Mitotic checkpoint protein BUB3 (Bub3), Mus musculus [Q9WVA3] (entries 1 to 203 of 407)

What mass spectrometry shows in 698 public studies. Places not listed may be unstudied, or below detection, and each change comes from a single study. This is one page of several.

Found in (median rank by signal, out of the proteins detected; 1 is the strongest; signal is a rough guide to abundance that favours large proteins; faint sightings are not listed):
- primary neurons  no. 300 of 9200 (1 study)
- forebrain excitatory neurons  no. 280 of 4700 (1 study)
- spleen T cells  no. 260 of 3300 (1 study)
- NSC-34 cells  no. 360 of 6300 (1 study)
- thymus  no. 450 of 7800 (3 studies, 430 to 830)
- pancreatic cancer organoids  no. 370 of 5100 (1 study)
- inhibitory forebrain neurons  no. 330 of 3800 (1 study)
- pancreatic epithelial cells  no. 390 of 5400 (1 study)
- neocortex  no. 410 of 5100 (1 study)
- activated CD4+ T cells  no. 390 of 4600 (2 studies, 330 to 440)
- N9 microglia  no. 450 of 6300 (1 study)
- leukemia stem cells  no. 440 of 6100 (2 studies, 430 to 460)
- MEF cells  no. 420 of 5100 (1 study)
- neuroblastoma tumor  no. 530 of 8200 (2 studies, 430 to 640)
- lung adenocarcinoma cells  no. 440 of 5500 (1 study)
- embryonic cerebral cortex  no. 470 of 6200 (2 studies, 460 to 480)
- retinal progenitor cells  no. 420 of 4700 (1 study)
- posterior presomitic mesoderm  no. 520 of 7400 (1 study)
- somites  no. 540 of 7500 (1 study)
- anterior presomitic mesoderm  no. 550 of 7500 (1 study)
- bone marrow pro/pre-B cells  no. 430 of 4200 (1 study)
- hematopoietic progenitor cells  no. 540 of 6600 (1 study)
- spinal cord stem cell cultures  no. 470 of 4900 (1 study)
- IMG microglial cells  no. 600 of 7700 (2 studies, 480 to 710)
- mIMCD-3 cells  no. 480 of 5100 (2 studies, 420 to 550)
- CD4+ T cells  no. 540 of 6100 (9 studies, middle half 500 to 720)
- spleen B cells  no. 540 of 5900 (2 studies, 400 to 680)
- CD8+ T cells  no. 560 of 6500 (15 studies, middle half 500 to 740)
- activated B cells  no. 620 of 7800 (2 studies, 600 to 640)
- small cell lung cancer cells  no. 540 of 5700 (1 study)
- spermatogonia  no. 560 of 5900 (2 studies, 510 to 600)
- marginal zone B cells  no. 510 of 4900 (1 study)
- splenic marginal zone B cells  no. 510 of 4900 (1 study)
- head  no. 560 of 5800 (1 study)
- J774A.1 cells  no. 420 of 3200 (2 studies, 270 to 560)
- BMA3.1A7 cells  no. 560 of 5500 (1 study)
- blood progenitor cells  no. 700 of 8300 (1 study)
- naive CD8+ T cells  no. 530 of 4700 (2 studies, 270 to 790)
- MutuDC cells  no. 620 of 6400 (1 study)
- round spermatids  no. 620 of 6100 (2 studies, 460 to 780)
- spermatocytes  no. 660 of 7000 (1 study)
- pre-B cells  no. 430 of 3000 (2 studies, 320 to 550)
- preCFU-E bone marrow progenitors  no. 540 of 4400 (1 study)
- Hoxb8 progenitor cells  no. 560 of 4800 (1 study)
- preMegE bone marrow progenitors  no. 540 of 4200 (1 study)
- AML cells  no. 640 of 5600 (1 study)
- muscle stem cells  no. 660 of 5900 (2 studies, 510 to 810)
- B cells  no. 680 of 6000 (3 studies, 580 to 2800)
- pluripotent stem cells  no. 730 of 7000 (1 study)
- embryonic stem cells  no. 620 of 5000 (25 studies, middle half 540 to 830)
- orthotopic ovarian tumor  no. 270 of 930 (1 study)
- Ba/F3 cells  no. 640 of 4900 (3 studies, 320 to 680)
- T-cell blasts  no. 580 of 4100 (1 study)
- cortical astrocytes  no. 740 of 6500 (1 study)
- microglia  no. 690 of 5600 (10 studies, middle half 510 to 810)
- cytotoxic T cells  no. 750 of 6600 (5 studies, 530 to 890)
- embryo  no. 680 of 5400 (2 studies, 620 to 730)
- rod photoreceptors  no. 310 of 1100 (1 study)
- lineage-negative bone marrow cells  no. 600 of 4000 (1 study)
- cortical cultures  no. 620 of 4200 (1 study)
- naive CD4+ T cells  no. 570 of 3500 (4 studies, 410 to 710)
- kidney glomerulus  no. 910 of 8800 (1 study)
- tail tendon  no. 470 of 2300 (1 study)
- intestinal epithelial cells  no. 840 of 7300 (1 study)
- spinal cord macrophages  no. 900 of 8400 (1 study)
- J774A.1 cells (Mus musculus with Mycobacterium smegmatis)  no. 210 of 430 (1 study)
- cardiac outflow tract  no. 780 of 6200 (1 study)
- muscle satellite cells  no. 520 of 2700 (1 study)
- natural killer cells  no. 690 of 4600 (1 study)
- Hoxb8-FL cells  no. 520 of 2600 (1 study)
- ovary  no. 850 of 6900 (2 studies, 610 to 1100)
- AML12 cells  no. 650 of 4100 (3 studies, 640 to 890)
- neural progenitor cells  no. 500 of 2400 (3 studies, 470 to 730)
- CLU177 cells  no. 670 of 4100 (1 study)
- alveolar type 2 cells  no. 640 of 3700 (1 study)
- C2C12 cells  no. 820 of 6100 (2 studies, 700 to 940)
- late 2-cell embryo  no. 760 of 5200 (2 studies, 480 to 1000)
- RAW264.7 cells  no. 760 of 5100 (4 studies, 700 to 1300)
- gastruloids  no. 760 of 5000 (1 study)
- RAW264.7 cells (Mus musculus with Streptococcus suis)  no. 570 of 2800 (1 study)
- B16 cells  no. 800 of 5600 (1 study)
- MPC3 cells  no. 540 of 2500 (1 study)
- T cells  no. 770 of 5100 (4 studies, 520 to 840)
- neural retina  no. 860 of 6200 (2 studies, 680 to 1000)
- iKras PDAC cells  no. 780 of 5100 (1 study)
- NCU10K cells  no. 650 of 3600 (1 study)
- tenocytes  no. 860 of 6200 (1 study)
- kidney medullary cells  no. 720 of 4200 (1 study)
- Pfa1 embryonic fibroblasts  no. 500 of 1900 (1 study)
- splenic red pulp macrophages  no. 910 of 6400 (1 study)
- mammary tumor cells  no. 600 of 2800 (2 studies, 480 to 720)
- bEnd.3 cells  no. 830 of 5300 (2 studies, 810 to 860)
- Hepa 1-6 cells  no. 900 of 6100 (2 studies, 800 to 1000)
- Pfa1 cells  no. 730 of 4100 (1 study)
- E0771 cells  no. 890 of 6000 (1 study)
- cortical cultures (Mus musculus with Human alphaherpesvirus 1)  no. 740 of 4100 (1 study)
- embryonic fibroblasts  no. 800 of 4800 (26 studies, middle half 590 to 1000)
- Th2 cells  no. 980 of 7200 (2 studies, 680 to 1300)
- neural stem cells  no. 690 of 3600 (4 studies, 280 to 830)
- cortical GFP-negative cells  no. 730 of 3900 (2 studies, 560 to 890)
- lung tumor-derived cells  no. 500 of 1800 (1 study)
- nucleus pulposus  no. 760 of 4300 (1 study)
- BV-2 cells  no. 910 of 6000 (5 studies, 500 to 1000)
- midbrain  no. 840 of 5100 (1 study)
- spleen  no. 920 of 6100 (13 studies, middle half 730 to 1100)
- CT26 cells  no. 550 of 2100 (1 study)
- fibroblasts  no. 960 of 6400 (2 studies, 590 to 1300)
- liver sinusoidal endothelial cells  no. 970 of 6500 (1 study)
- NIH-3T3 cells  no. 790 of 4300 (9 studies, middle half 780 to 870)
- late 1-cell embryo  no. 880 of 5200 (2 studies, 560 to 1200)
- LSK hematopoietic stem and progenitor cells  no. 480 of 1500 (1 study)
- LM3 cells  no. 930 of 5800 (1 study)
- hematopoietic stem cells  no. 480 of 1500 (3 studies, 340 to 910)
- Neuro-2a cells  no. 890 of 5200 (4 studies, 780 to 930)
- cortical thymic epithelial cells  no. 670 of 2900 (1 study)
- cancer-associated fibroblasts  no. 920 of 5500 (1 study)
- glomeruli  no. 1200 of 9700 (1 study)
- cultured microglia  no. 1100 of 7000 (1 study)
- retina  no. 840 of 4400 (13 studies, middle half 740 to 1000)
- thoracic aorta  no. 1100 of 7900 (1 study)
- immortalized bone marrow-derived macrophages  no. 840 of 4400 (5 studies, 370 to 1200)
- testis  no. 950 of 5500 (8 studies, middle half 880 to 990)
- bone marrow  no. 860 of 4400 (4 studies, 520 to 1000)
- blastocyst  no. 850 of 4300 (4 studies, 450 to 890)
- primary myoblasts  no. 940 of 5000 (2 studies, 870 to 1000)
- lymph node T cells  no. 1100 of 7000 (1 study)
- paw skin  no. 1100 of 6900 (2 studies)
- induced regulatory T cells  no. 840 of 3800 (1 study)
- hepatoma cells  no. 1300 of 8600 (1 study)
- immortalized macrophages  no. 810 of 3400 (2 studies, 770 to 850)
- Paneth cells (Mus musculus with Salmonella enterica)  no. 940 of 4600 (1 study)
- MIN6 cells  no. 1100 of 5600 (2 studies, 940 to 1200)
- cerebellum  no. 1000 of 5500 (9 studies, middle half 980 to 1400)
- activated splenocytes  no. 1000 of 5000 (1 study)
- Paneth cells  no. 970 of 4600 (1 study)
- large intestine  no. 1200 of 7300 (1 study)
- bone marrow monocytes  no. 920 of 4100 (1 study)
- jejunum  no. 1100 of 5400 (3 studies, 710 to 1600)
- cortical neurons (Mus musculus with West Nile virus)  no. 1000 of 4800 (1 study)
- intestinal organoids  no. 990 of 4600 (3 studies, 460 to 1200)
- dorsal root ganglion macrophages  no. 630 of 1900 (1 study)
- podocytes  no. 1100 of 5500 (2 studies, 1000 to 1200)
- γδT17 cells  no. 1200 of 6100 (1 study)
- bone marrow neutrophils  no. 910 of 3700 (4 studies, 400 to 1600)
- bone marrow inflammatory monocytes  no. 1200 of 6700 (1 study)
- cone photoreceptors  no. 500 of 1100 (1 study)
- cortical neurons  no. 1100 of 5500 (7 studies, 390 to 2000)
- LLC cells  no. 1100 of 5500 (1 study)
- splenic CD4+ T cells  no. 620 of 1700 (1 study)
- intestine  no. 1200 of 6000 (4 studies, 930 to 2100)
- sublingual gland  no. 950 of 3900 (1 study)
- astrocytes  no. 1300 of 6800 (2 studies, 880 to 1700)
- blood basophils  no. 940 of 3700 (1 study)
- MII oocytes  no. 1100 of 5200 (3 studies, 610 to 1100)
- peritoneal macrophages  no. 1300 of 6800 (1 study)
- dentate gyrus granule cell layer  no. 970 of 3700 (1 study)
- small intestine epithelium  no. 1000 of 4200 (2 studies, 950 to 1100)
- ileum  no. 990 of 3800 (2 studies, 830 to 1100)
- spinal cord neural stem cells  no. 1200 of 5400 (1 study)
- lung tumor  no. 1100 of 5000 (2 studies, 650 to 1600)
- glomerular endothelial cells  no. 1000 of 4000 (1 study)
- CGR8 cells  no. 1200 of 6000 (1 study)
- morula  no. 800 of 2400 (4 studies, 490 to 980)
- B16-F10 cells  no. 1400 of 7400 (1 study)
- cecal contents (microbial community with Mus musculus)  no. 700 of 1800 (1 study)
- colon (Mus musculus with Citrobacter rodentium)  no. 1100 of 4700 (1 study)
- bone marrow-derived macrophages  no. 1200 of 5100 (11 studies, middle half 1100 to 1200)
- distal colon  no. 1300 of 6000 (1 study)
- glomerulus  no. 1200 of 5100 (4 studies, 860 to 1700)
- mini-oocytes  no. 1300 of 6000 (1 study)
- peritoneal exudate cells  no. 1200 of 4700 (1 study)
- lung neutrophils  no. 1100 of 4000 (2 studies, 810 to 1300)
- preosteoclasts  no. 1300 of 5600 (1 study)
- Hoxb8-derived neutrophils  no. 1100 of 3900 (1 study)
- EpH4 cells  no. 730 of 1800 (1 study)
- calvaria  no. 1200 of 4600 (1 study)
- peripheral nerve  no. 940 of 2900 (1 study)
- proximal colon  no. 1400 of 5900 (1 study)
- pancreatic cancer cells  no. 1500 of 7100 (1 study)
- mesangial cells  no. 1100 of 3500 (1 study)
- stomach  no. 1600 of 7700 (3 studies, 1100 to 1900)
- skin  no. 960 of 2700 (3 studies, 810 to 1300)
- oocytes  no. 1100 of 3600 (5 studies, 780 to 1300)
- blood myeloid cells  no. 1400 of 6000 (1 study)
- embryo head  no. 1600 of 7400 (1 study)
- fetal liver HSPCs  no. 1200 of 3800 (1 study)
- TtT/GF cells  no. 840 of 2000 (1 study)
- cecum  no. 1200 of 4200 (1 study)
- liver endothelial cells  no. 1200 of 4100 (1 study)
- lung  no. 1400 of 5800 (17 studies, middle half 1200 to 1600)
- peritoneal mast cells  no. 1300 of 4700 (1 study)
- calvarial osteoblasts  no. 1300 of 4800 (1 study)
- dorsal root ganglion  no. 1700 of 7900 (3 studies, 1400 to 3500)
- alveolar macrophages  no. 1200 of 4000 (1 study)
- bone marrow stromal cells  no. 550 of 800 (1 study)
- osteoclasts  no. 1100 of 3400 (1 study)
- reprogrammed hepatocytes  no. 1200 of 3800 (1 study)
- Th17 cells  no. 1300 of 4600 (2 studies, 770 to 1900)
- forearm bone  no. 1600 of 6400 (1 study)
- 8-cell embryo  no. 860 of 1900 (4 studies, 700 to 950)
- small intestine  no. 1500 of 6000 (2 studies, 1100 to 1900)
- submandibular gland  no. 1200 of 3900 (1 study)
- 4-cell embryo  no. 910 of 2000 (3 studies, 600 to 990)